Twinfilin actin-binding protein 2 (Twf2) in Rattus norvegicus

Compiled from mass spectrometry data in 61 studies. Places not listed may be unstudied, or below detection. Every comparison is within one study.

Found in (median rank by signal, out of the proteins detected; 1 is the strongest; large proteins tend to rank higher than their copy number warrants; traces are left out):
• heart; #730 of 4300 (8 studies, middle half 690 to 860)
• NR8383 cells; #870 of 6000 (1 study)
• left ventricle; #900 of 5400 (1 study)
• right ventricle; #900 of 5300 (1 study)
• thymus; #770 of 3800 (1 study)
• neocortex; #810 of 3300 (1 study)
• left atrium; #1100 of 5600 (1 study)
• right atrium; #1100 of 5700 (1 study)
• medial amygdala; #1000 of 4500 (1 study)
• hippocampus; #1100 of 4400 (9 studies, middle half 880 to 1300)
• frontal cortex; #1300 of 5800 (2 studies, 1300 to 1400)
• heart left ventricle; #1000 of 3300 (4 studies, 750 to 1400)
• nucleus accumbens; #1500 of 5900 (2 studies, 860 to 2100)
• trigeminal ganglion; #1600 of 4800 (1 study)
• lung; #2000 of 7600 (2 studies, 1600 to 2500)
• kidney tubules; #1800 of 5900 (1 study)
• brain; #1400 of 3300 (5 studies, 1100 to 1700)
• skeletal muscle; #1400 of 3400 (1 study)
• cerebral cortex; #1600 of 3900 (1 study)
• cardiomyocytes; #1600 of 4000 (3 studies, 1000 to 1600)
• medial prefrontal cortex; #1700 of 4500 (1 study)
• cochlea; #1200 of 2000 (1 study)
• primitive heart tube; #2300 of 7100 (1 study)
• spermatids; #1800 of 4200 (1 study)
• glomerulus; #2200 of 6200 (1 study)
• astrocytes; #1800 of 3700 (1 study)
• cerebellar white matter; #2100 of 4900 (1 study)
• testis; #2000 of 4400 (2 studies, 1600 to 2500)
• cortical neurons; #1800 of 3300 (2 studies, 1100 to 2500)
• cerebellum molecular layer; #2400 of 5100 (1 study)
• prostate; #2100 of 3900 (1 study)
• heart primordium; #2900 of 7200 (1 study)
• oligodendrocyte precursor cells; #2100 of 3400 (1 study)
• neurointermediate lobe of pituitary; #3000 of 7000 (1 study)
• kidney; #3300 of 7300 (3 studies)
• Sertoli cells; #2600 of 4400 (1 study)
• cultured neuronal cells; #3200 of 6300 (1 study)
• R28 cells; #2700 of 4200 (1 study)
• PC12 cells; #2600 of 3900 (1 study)
• spinal cord; #3700 of 6700 (2 studies, 2900 to 4500)
• INS-1E cells; #5600 of 10000 (1 study)

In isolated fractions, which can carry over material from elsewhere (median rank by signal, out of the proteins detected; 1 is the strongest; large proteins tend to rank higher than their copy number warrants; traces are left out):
• frontal cortex, synaptosomes; #1300 of 6700 (1 study)
• hippocampus, synaptoneurosomes; #1100 of 3800 (1 study)

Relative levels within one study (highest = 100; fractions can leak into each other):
• skeletal muscle 100, testis 54, lung 48, kidney 30
• fractions of INS-1E cells: cytoplasm 100, whole 36, nucleus 20

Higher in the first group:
• membrane-enriched fraction of rat L6 myoblast cell line differentiated into myotubes | 7-day myotubes vs undifferentiated myoblasts | 1.6-fold (n=3)
• spinal cord of adult Sprague-Dawley rats | cryoapplication spinal cord injury site vs intact (15 h) | 1.5-fold (n=2)

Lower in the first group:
• neonatal rat ventricular myocytes in culture | Tbx18 transduction vs GFP transduction | 1.4-fold (n=5)

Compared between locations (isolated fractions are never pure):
• Rattus norvegicus | cardiac fibroblasts vs cardiomyocytes | 4.4-fold lower (n=3)
• femoral bone tissue of rats | defect callus with scaffold vs contralateral bone, diabetic rats, 21 days | 1.3-fold lower (n=4)
• Rattus norvegicus INS-1E cells | cytoplasm vs total lysate | 2.2-fold higher (n=3)
• Rattus norvegicus INS-1E cells | membrane fraction vs total lysate | quantified only in total (n=3)
• Rattus norvegicus | lung vs kidney | 1.5-fold higher (n=4)
• Rattus norvegicus | leg muscle vs kidney | 3.6-fold higher (n=4)
• Rattus norvegicus | testis vs kidney | 1.8-fold higher (n=4)